== valine--tRNA ligase (Os03g0694900) in Oryza sativa [A0A0N7KHV5] ==

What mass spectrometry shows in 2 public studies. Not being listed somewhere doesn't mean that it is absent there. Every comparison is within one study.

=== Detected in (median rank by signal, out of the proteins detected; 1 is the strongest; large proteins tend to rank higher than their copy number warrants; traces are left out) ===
* seed: #1100 of 6000 (1 study)
* leaf: #1700 of 7700 (2 studies, 1500 to 1900)

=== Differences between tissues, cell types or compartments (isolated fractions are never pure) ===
* seed vs leaf [Oryza sativa]: 1.7-fold higher (n=3)